# TurboID proximity labelling of PARP7 neighbours in human HAP1 cells [1-134 of 537]

PARP7 is a mono-ADP-ribosyltransferase whose inhibitor RBN-2397 has entered early clinical trials. HAP1 cells, a near-haploid human line derived from chronic myeloid leukaemia cells, were engineered to express PARP7 fused to the promiscuous biotin ligase TurboID and given doxycycline and a brief biotin pulse. Biotinylated proteins were captured on streptavidin beads and compared with pull-downs from parental HAP1 cells given the same doxycycline and biotin treatment, which show background binding and naturally biotinylated proteins.

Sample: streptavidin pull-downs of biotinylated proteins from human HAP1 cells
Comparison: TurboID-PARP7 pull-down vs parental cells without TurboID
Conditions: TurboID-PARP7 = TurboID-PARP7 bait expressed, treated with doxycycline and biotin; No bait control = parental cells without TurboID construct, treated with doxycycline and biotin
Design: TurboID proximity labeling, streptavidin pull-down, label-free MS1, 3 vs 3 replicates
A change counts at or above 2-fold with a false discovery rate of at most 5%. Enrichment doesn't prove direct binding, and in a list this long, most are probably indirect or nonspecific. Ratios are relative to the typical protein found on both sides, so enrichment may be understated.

Of 1510 proteins tested, 537 were enriched.

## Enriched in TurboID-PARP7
{"symbol": "IFI16", "accession": "Q16666", "protein name": "Gamma-interferon-inducible protein 16", "factor": "830×"}
{"symbol": "MGA", "accession": "Q8IWI9", "protein name": "MAX gene-associated protein", "factor": "680×"}
{"symbol": "UBR5", "accession": "O95071", "protein name": "E3 ubiquitin-protein ligase UBR5", "factor": "220×"}
{"symbol": "AHNAK", "accession": "Q09666", "protein name": "Neuroblast differentiation-associated protein AHNAK", "factor": "180×"}
{"symbol": "ZMYM4", "accession": "Q5VZL5", "protein name": "Zinc finger MYM-type protein 4", "factor": "130×"}
{"symbol": "CREBBP", "accession": "Q92793", "protein name": "CREB-binding protein", "factor": "120×"}
{"symbol": "TPR", "accession": "P12270", "protein name": "Nucleoprotein TPR", "factor": "120×"}
{"symbol": "SYNRG", "accession": "Q9UMZ2", "protein name": "Synergin gamma", "factor": "120×"}
{"symbol": "WRNIP1", "accession": "Q96S55", "protein name": "ATPase WRNIP1", "factor": "98×"}
{"symbol": "CEP350", "accession": "Q5VT06", "protein name": "Centrosome-associated protein 350", "factor": "77×"}
{"symbol": "ACIN1", "accession": "Q9UKV3", "protein name": "Apoptotic chromatin condensation inducer in the nucleus", "factor": "77×"}
{"symbol": "TASOR2", "accession": "Q5VWN6", "protein name": "Protein TASOR 2", "factor": "76×"}
{"symbol": "PMS1", "accession": "P54277", "protein name": "PMS1 protein homolog 1", "factor": "69×"}
{"symbol": "SAFB", "accession": "Q15424", "protein name": "Scaffold attachment factor B1", "factor": "69×"}
{"symbol": "SUGP2", "accession": "Q8IX01", "protein name": "SURP and G-patch domain-containing protein 2", "factor": "68×"}
{"symbol": "ZC3H11A", "accession": "O75152", "protein name": "Zinc finger CCCH domain-containing protein 11A", "factor": "63×"}
{"symbol": "GTF2I", "accession": "P78347", "protein name": "General transcription factor II-I", "factor": "62×"}
{"symbol": "ASCC3", "accession": "Q8N3C0", "protein name": "Activating signal cointegrator 1 complex subunit 3", "factor": "58×"}
{"symbol": "TRIM28", "accession": "Q13263", "protein name": "Transcription intermediary factor 1-beta", "factor": "57×"}
{"symbol": "HCFC1", "accession": "P51610", "protein name": "Host cell factor 1", "factor": "56×"}
{"symbol": "SYMPK", "accession": "Q92797", "protein name": "Symplekin", "factor": "52×"}
{"symbol": "SMARCD3", "accession": "Q6STE5", "protein name": "SWI/SNF-related matrix-associated actin-dependent regulator of chromatin subfamily D member 3", "factor": "51×"}
{"symbol": "UPF1", "accession": "Q92900", "protein name": "Regulator of nonsense transcripts 1", "factor": "48×"}
{"symbol": "KDM3B", "accession": "Q7LBC6", "protein name": "Lysine-specific demethylase 3B", "factor": "43×"}
{"symbol": "GSPT1", "accession": "P15170", "protein name": "Eukaryotic peptide chain release factor GTP-binding subunit ERF3A", "factor": "41×"}
{"symbol": "MAP1B", "accession": "P46821", "protein name": "Microtubule-associated protein 1B", "factor": "41×"}
{"symbol": "XRN1", "accession": "Q8IZH2", "protein name": "5'-3' exoribonuclease 1", "factor": "41×"}
{"symbol": "ANKRD17", "accession": "O75179", "protein name": "Ankyrin repeat domain-containing protein 17", "factor": "41×"}
{"symbol": "EXOSC10", "accession": "Q01780", "protein name": "Exosome complex component 10", "factor": "40×"}
{"symbol": "ZNF609", "accession": "O15014", "protein name": "Zinc finger protein 609", "factor": "40×"}
{"symbol": "ADNP", "accession": "Q9H2P0", "protein name": "Activity-dependent neuroprotector homeobox protein", "factor": "36×"}
{"symbol": "MAP4", "accession": "P27816", "protein name": "Microtubule-associated protein 4", "factor": "35×"}
{"symbol": "CMTR1", "accession": "Q8N1G2", "protein name": "Cap-specific mRNA (nucleoside-2'-O-)-methyltransferase 1", "factor": "33×"}
{"symbol": "GATAD2B", "accession": "Q8WXI9", "protein name": "Transcriptional repressor p66-beta", "factor": "31×"}
{"symbol": "KIF4A", "accession": "O95239", "protein name": "Chromosome-associated kinesin KIF4A", "factor": "30×"}
{"symbol": "SPART", "accession": "Q8N0X7", "protein name": "Spartin", "factor": "29×"}
{"symbol": "ILF3", "accession": "Q12906", "protein name": "Interleukin enhancer-binding factor 3", "factor": "29×"}
{"symbol": "MDC1", "accession": "Q14676", "protein name": "Mediator of DNA damage checkpoint protein 1", "factor": "29×"}
{"symbol": "XAB2", "accession": "Q9HCS7", "protein name": "Pre-mRNA-splicing factor SYF1", "factor": "28×"}
{"symbol": "CCAR2", "accession": "Q8N163", "protein name": "Cell cycle and apoptosis regulator protein 2", "factor": "28×"}
{"symbol": "ZNF318", "accession": "Q5VUA4", "protein name": "Zinc finger protein 318", "factor": "28×"}
{"symbol": "ARID1A", "accession": "O14497", "protein name": "AT-rich interactive domain-containing protein 1A", "factor": "27×"}
{"symbol": "PKN1", "accession": "Q16512", "protein name": "Serine/threonine-protein kinase N1", "factor": "25×"}
{"symbol": "DNAJC13", "accession": "O75165", "protein name": "DnaJ homolog subfamily C member 13", "factor": "24×"}
{"symbol": "ZMYM2", "accession": "Q9UBW7", "protein name": "Zinc finger MYM-type protein 2", "factor": "24×"}
{"symbol": "TUBB8", "accession": "Q3ZCM7", "protein name": "Tubulin beta-8 chain", "factor": "24×"}
{"symbol": "BRD4", "accession": "O60885", "protein name": "Bromodomain-containing protein 4", "factor": "23×"}
{"symbol": "PSMC3", "accession": "P17980", "protein name": "26S proteasome regulatory subunit 6A", "factor": "23×"}
{"symbol": "JPT2", "accession": "Q9H910", "protein name": "Jupiter microtubule associated homolog 2", "factor": "22×"}
{"symbol": "PRPF3", "accession": "O43395", "protein name": "U4/U6 small nuclear ribonucleoprotein Prp3", "factor": "22×"}
{"symbol": "TLN1", "accession": "Q9Y490", "protein name": "Talin-1", "factor": "22×"}
{"symbol": "HELLS", "accession": "Q9NRZ9", "protein name": "Lymphoid-specific helicase", "factor": "21×"}
{"symbol": "OCRL", "accession": "Q01968", "protein name": "Inositol polyphosphate 5-phosphatase OCRL", "factor": "21×"}
{"symbol": "HNRNPA1/HNRNPA1L2", "accession": "P09651", "protein name": "Heterogeneous nuclear ribonucleoprotein A1", "factor": "20×"}
{"symbol": "CDKN2AIP", "accession": "Q9NXV6", "protein name": "CDKN2A-interacting protein", "factor": "20×"}
{"symbol": "CCT8", "accession": "P50990", "protein name": "T-complex protein 1 subunit theta", "factor": "19×"}
{"symbol": "NUP153", "accession": "P49790", "protein name": "Nuclear pore complex protein Nup153", "factor": "19×"}
{"symbol": "PABPC1/PABPC3", "accession": "P11940", "protein name": "Polyadenylate-binding protein 1", "factor": "17×"}
{"symbol": "PPHLN1", "accession": "Q8NEY8", "protein name": "Periphilin-1", "factor": "17×"}
{"symbol": "SPEN", "accession": "Q96T58", "protein name": "Msx2-interacting protein", "factor": "17×"}
{"symbol": "TIPARP", "accession": "Q7Z3E1", "protein name": "Protein mono-ADP-ribosyltransferase TIPARP", "factor": "17×"}
{"symbol": "ORC3", "accession": "Q9UBD5", "protein name": "Origin recognition complex subunit 3", "factor": "16×"}
{"symbol": "SBNO1", "accession": "A3KN83", "protein name": "Protein strawberry notch homolog 1", "factor": "16×"}
{"symbol": "EIF4G2", "accession": "P78344", "protein name": "Eukaryotic translation initiation factor 4 gamma 2", "factor": "15×"}
{"symbol": "PEG10", "accession": "Q86TG7", "protein name": "Retrotransposon-derived protein PEG10", "factor": "15×"}
{"symbol": "CCP110", "accession": "O43303", "protein name": "Centriolar coiled-coil protein of 110 kDa", "factor": "14×"}
{"symbol": "TCERG1", "accession": "O14776", "protein name": "Transcription elongation regulator 1", "factor": "14×"}

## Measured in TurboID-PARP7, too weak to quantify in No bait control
{"gene": "ZNF281", "protein id": "Q9Y2X9", "protein name": "Zinc finger protein 281", "replicates detected": "3/3"}
{"gene": "MRE11", "protein id": "P49959", "protein name": "Double-strand break repair protein MRE11", "replicates detected": "3/3"}
{"gene": "EDC3", "protein id": "Q96F86", "protein name": "Enhancer of mRNA-decapping protein 3", "replicates detected": "3/3"}
{"gene": "RPRD2", "protein id": "Q5VT52", "protein name": "Regulation of nuclear pre-mRNA domain-containing protein 2", "replicates detected": "3/3"}
{"gene": "FAM193A", "protein id": "P78312", "protein name": "Protein FAM193A", "replicates detected": "3/3"}
{"gene": "GIGYF2", "protein id": "Q6Y7W6", "protein name": "GRB10-interacting GYF protein 2", "replicates detected": "3/3"}
{"gene": "KMT2D", "protein id": "O14686", "protein name": "Histone-lysine N-methyltransferase 2D", "replicates detected": "3/3"}
{"gene": "GPATCH1", "protein id": "Q9BRR8", "protein name": "G patch domain-containing protein 1", "replicates detected": "3/3"}
{"gene": "NCOR2", "protein id": "Q9Y618", "protein name": "Nuclear receptor corepressor 2", "replicates detected": "3/3"}
{"gene": "AGFG1", "protein id": "P52594", "protein name": "Arf-GAP domain and FG repeat-containing protein 1", "replicates detected": "3/3"}
{"gene": "TAGLN2", "protein id": "P37802", "protein name": "Transgelin-2", "replicates detected": "3/3"}
{"gene": "CORO7", "protein id": "P57737", "protein name": "Coronin-7", "replicates detected": "3/3"}
{"gene": "NCOA2", "protein id": "Q15596", "protein name": "Nuclear receptor coactivator 2", "replicates detected": "3/3"}
{"gene": "TRIM33", "protein id": "Q9UPN9", "protein name": "E3 ubiquitin-protein ligase TRIM33", "replicates detected": "3/3"}
{"gene": "MED15", "protein id": "Q96RN5", "protein name": "Mediator of RNA polymerase II transcription subunit 15", "replicates detected": "3/3"}
{"gene": "BRCC3", "protein id": "P46736", "protein name": "Lys-63-specific deubiquitinase BRCC36", "replicates detected": "3/3"}
{"gene": "ARID3B", "protein id": "Q8IVW6", "protein name": "AT-rich interactive domain-containing protein 3B", "replicates detected": "3/3"}
{"gene": "SART3", "protein id": "Q15020", "protein name": "Spliceosome associated factor 3, U4/U6 recycling protein", "replicates detected": "3/3"}
{"gene": "BCOR", "protein id": "Q6W2J9", "protein name": "BCL-6 corepressor", "replicates detected": "3/3"}
{"gene": "WDHD1", "protein id": "O75717", "protein name": "WD repeat and HMG-box DNA-binding protein 1", "replicates detected": "3/3"}
{"gene": "RBBP6", "protein id": "Q7Z6E9", "protein name": "E3 ubiquitin-protein ligase RBBP6", "replicates detected": "3/3"}
{"gene": "PSME3IP1", "protein id": "Q9GZU8", "protein name": "PSME3-interacting protein", "replicates detected": "3/3"}
{"gene": "BCORL1", "protein id": "Q5H9F3", "protein name": "BCL-6 corepressor-like protein 1", "replicates detected": "3/3"}
{"gene": "CSTF2", "protein id": "P33240", "protein name": "Cleavage stimulation factor subunit 2", "replicates detected": "3/3"}
{"gene": "ZNF148", "protein id": "Q9UQR1", "protein name": "Zinc finger protein 148", "replicates detected": "3/3"}
{"gene": "SNW1", "protein id": "Q13573", "protein name": "SNW domain-containing protein 1", "replicates detected": "3/3"}
{"gene": "IGBP1", "protein id": "P78318", "protein name": "Immunoglobulin-binding protein 1", "replicates detected": "3/3"}
{"gene": "SF3B3", "protein id": "Q15393", "protein name": "Splicing factor 3B subunit 3", "replicates detected": "3/3"}
{"gene": "ZC3H14", "protein id": "Q6PJT7", "protein name": "Zinc finger CCCH domain-containing protein 14", "replicates detected": "3/3"}
{"gene": "YAP1", "protein id": "P46937", "protein name": "Transcriptional coactivator YAP1", "replicates detected": "3/3"}
{"gene": "USP28", "protein id": "Q96RU2", "protein name": "Ubiquitin carboxyl-terminal hydrolase 28", "replicates detected": "3/3"}
{"gene": "MED1", "protein id": "Q15648", "protein name": "Mediator of RNA polymerase II transcription subunit 1", "replicates detected": "3/3"}
{"gene": "ZC3HAV1", "protein id": "Q7Z2W4", "protein name": "Zinc finger CCCH-type antiviral protein 1", "replicates detected": "3/3"}
{"gene": "DEPDC7", "protein id": "Q96QD5", "protein name": "DEP domain-containing protein 7", "replicates detected": "3/3"}
{"gene": "YLPM1", "protein id": "P49750", "protein name": "YLP motif-containing protein 1", "replicates detected": "3/3"}
{"gene": "NUP50", "protein id": "Q9UKX7", "protein name": "Nuclear pore complex protein Nup50", "replicates detected": "3/3"}
{"gene": "PDLIM1", "protein id": "O00151", "protein name": "PDZ and LIM domain protein 1", "replicates detected": "3/3"}
{"gene": "KMT2C", "protein id": "Q8NEZ4", "protein name": "Histone-lysine N-methyltransferase 2C", "replicates detected": "3/3"}
{"gene": "GPATCH4", "protein id": "Q5T3I0", "protein name": "G patch domain-containing protein 4", "replicates detected": "3/3"}
{"gene": "BRCA2", "protein id": "P51587", "protein name": "Breast cancer type 2 susceptibility protein", "replicates detected": "3/3"}
{"gene": "TDP2", "protein id": "O95551", "protein name": "Tyrosyl-DNA phosphodiesterase 2", "replicates detected": "3/3"}
{"gene": "ZFP91", "protein id": "Q96JP5", "protein name": "E3 ubiquitin-protein ligase ZFP91", "replicates detected": "3/3"}
{"gene": "KMT2A", "protein id": "Q03164", "protein name": "Histone-lysine N-methyltransferase 2A", "replicates detected": "3/3"}
{"gene": "USP34", "protein id": "Q70CQ2", "protein name": "Ubiquitin carboxyl-terminal hydrolase 34", "replicates detected": "3/3"}
{"gene": "IK", "protein id": "Q13123", "protein name": "Protein Red", "replicates detected": "3/3"}
{"gene": "SF1", "protein id": "Q15637", "protein name": "Splicing factor 1", "replicates detected": "3/3"}
{"gene": "HMMR", "protein id": "O75330", "protein name": "Hyaluronan mediated motility receptor", "replicates detected": "3/3"}
{"gene": "NASP", "protein id": "P49321", "protein name": "Nuclear autoantigenic sperm protein", "replicates detected": "3/3"}
{"gene": "TNKS1BP1", "protein id": "Q9C0C2", "protein name": "182 kDa tankyrase-1-binding protein", "replicates detected": "3/3"}
{"gene": "SPAG9", "protein id": "O60271", "protein name": "C-Jun-amino-terminal kinase-interacting protein 4", "replicates detected": "3/3"}
{"gene": "FIP1L1", "protein id": "Q6UN15", "protein name": "Pre-mRNA 3'-end-processing factor FIP1", "replicates detected": "3/3"}
{"gene": "SYTL4", "protein id": "Q96C24", "protein name": "Synaptotagmin-like protein 4", "replicates detected": "3/3"}
{"gene": "PCNP", "protein id": "Q8WW12", "protein name": "PEST proteolytic signal-containing nuclear protein", "replicates detected": "3/3"}
{"gene": "CD2AP", "protein id": "Q9Y5K6", "protein name": "CD2-associated protein", "replicates detected": "3/3"}
{"gene": "ZNF516", "protein id": "Q92618", "protein name": "Zinc finger protein 516", "replicates detected": "3/3"}
{"gene": "RPA1", "protein id": "P27694", "protein name": "Replication protein A 70 kDa DNA-binding subunit", "replicates detected": "3/3"}
{"gene": "TJP1", "protein id": "Q07157", "protein name": "Tight junction protein 1", "replicates detected": "3/3"}
{"gene": "MASTL", "protein id": "Q96GX5", "protein name": "Serine/threonine-protein kinase greatwall", "replicates detected": "3/3"}
{"gene": "PCGF6", "protein id": "Q9BYE7", "protein name": "Polycomb group RING finger protein 6", "replicates detected": "3/3"}
{"gene": "NAB1", "protein id": "Q13506", "protein name": "NGFI-A-binding protein 1", "replicates detected": "3/3"}
{"gene": "CHD7", "protein id": "Q9P2D1", "protein name": "Chromodomain-helicase-DNA-binding protein 7", "replicates detected": "3/3"}
{"gene": "PRRC2A", "protein id": "P48634", "protein name": "Protein PRRC2A", "replicates detected": "3/3"}
{"gene": "EP300", "protein id": "Q09472", "protein name": "Histone acetyltransferase p300", "replicates detected": "3/3"}
{"gene": "LIN54", "protein id": "Q6MZP7", "protein name": "Protein lin-54 homolog", "replicates detected": "3/3"}
{"gene": "TACC2", "protein id": "O95359", "protein name": "Transforming acidic coiled-coil-containing protein 2", "replicates detected": "3/3"}
{"gene": "BOD1L1", "protein id": "Q8NFC6", "protein name": "Biorientation of chromosomes in cell division protein 1-like 1", "replicates detected": "3/3"}
{"gene": "BRIP1", "protein id": "Q9BX63", "protein name": "Fanconi anemia group J protein", "replicates detected": "3/3"}

The proteins enriched with the PARP7 bait are mostly nuclear. They include transcriptional coregulators such as CREBBP, TRIM28, KMT2D, NCOA2, NCOA6 and NCOR2, and mRNA decay and surveillance factors such as UPF1, XRN1, EXOSC10, EDC3 and GIGYF2. Proximity labelling reports proteins within a few nanometres of the bait rather than direct binding partners, and the very large fold changes mainly reflect near-background levels in the control pull-downs.